**Bos taurus TAR DNA-binding protein 43 (TARDBP)**

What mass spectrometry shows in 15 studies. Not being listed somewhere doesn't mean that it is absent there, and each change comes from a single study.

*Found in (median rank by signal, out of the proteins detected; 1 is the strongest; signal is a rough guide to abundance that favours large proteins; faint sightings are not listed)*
* myoblasts  #570 of 4800 (1 study)
* anterior pituitary  #970 of 3800 (1 study)
* testis  #1200 of 4400 (1 study)
* endometrial epithelial cells  #780 of 1700 (1 study)
* kidney  #1400 of 5200 (1 study)
* cumulus cells  #930 of 2100 (1 study)
* blastocyst  #1000 of 2200 (2 studies, 940 to 1200)
* granulosa cells  #1500 of 4100 (1 study)
* corpus luteum  #1000 of 1700 (1 study)
* rumen epithelium  #1600 of 3000 (1 study)
* submandibular gland  #1700 of 3100 (1 study)
* MDBK cells (Bos taurus with Caprine alphaherpesvirus 1)  #1800 of 3100 (1 study)
* MDBK cells  #1900 of 3100 (1 study)
* arcuate nucleus  #2300 of 4300 (1 study)

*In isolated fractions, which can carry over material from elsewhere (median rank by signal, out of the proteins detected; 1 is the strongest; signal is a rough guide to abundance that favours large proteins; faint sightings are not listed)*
* endometrium, decellularized extracellular matrix  #320 of 1900 (1 study)
* ovarian cortex, decellularized extracellular matrix  #480 of 1900 (1 study)
* oviduct, decellularized extracellular matrix  #570 of 2500 (1 study)
* ovarian medulla, decellularized extracellular matrix  #640 of 2200 (1 study)

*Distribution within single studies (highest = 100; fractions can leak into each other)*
* endometrium decellularized extracellular matrix 100, ovarian cortex decellularized extracellular matrix 56, oviduct decellularized extracellular matrix 54, ovarian medulla decellularized extracellular matrix 47

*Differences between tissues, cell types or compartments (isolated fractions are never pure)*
* endometrium vs oviduct, in Bos taurus decellularized extracellular matrix: 1.6x higher (n=10)